Title: Compounds identified in human stool by untargeted LC-MS/MS

Stool samples from human donors were analysed by untargeted liquid chromatography with tandem mass spectrometry. Compounds were annotated by matching their fragment spectra against public reference spectral libraries. The data were deposited in a public metabolomics repository and later reused to test ways of estimating how many such library matches are false.

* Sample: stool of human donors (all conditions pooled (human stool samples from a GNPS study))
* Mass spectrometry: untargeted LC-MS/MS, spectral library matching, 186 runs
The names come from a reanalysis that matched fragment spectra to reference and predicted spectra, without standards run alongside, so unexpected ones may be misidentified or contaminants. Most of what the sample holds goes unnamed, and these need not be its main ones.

{"molecule": "12-Ketolithocholic acid", "runs_seen_in": "76/186"}
{"molecule": "Phenylalanine", "runs_seen_in": "75/186"}
{"molecule": "Riboflavin", "runs_seen_in": "57/186"}
{"molecule": "Lithocholic acid", "runs_seen_in": "51/186"}
{"molecule": "Benazeprilat", "runs_seen_in": "42/186"}
{"molecule": "Tetrahydroharman-3-carboxylic acid", "runs_seen_in": "33/186"}
{"molecule": "Piperine", "runs_seen_in": "28/186"}
{"molecule": "Lumichrome", "runs_seen_in": "20/186"}
{"molecule": "Oxindole-3-acetic acid", "runs_seen_in": "17/186"}
{"molecule": "Demethoxycurcumin", "runs_seen_in": "16/186"}
{"molecule": "Tryptophan", "runs_seen_in": "16/186"}
{"molecule": "Losartan carboxylic acid", "runs_seen_in": "13/186"}

The most frequently identified compound is 12-ketolithocholic acid, a secondary bile acid, and lithocholic acid also appears; gut bacteria make secondary bile acids from the primary bile acids the liver secretes. Dietary compounds also appear: piperine from black pepper and demethoxycurcumin from turmeric, along with lumichrome, a breakdown product of riboflavin. Benazeprilat and losartan carboxylic acid are the active metabolites of two blood-pressure drugs, so some donors were presumably taking these medicines.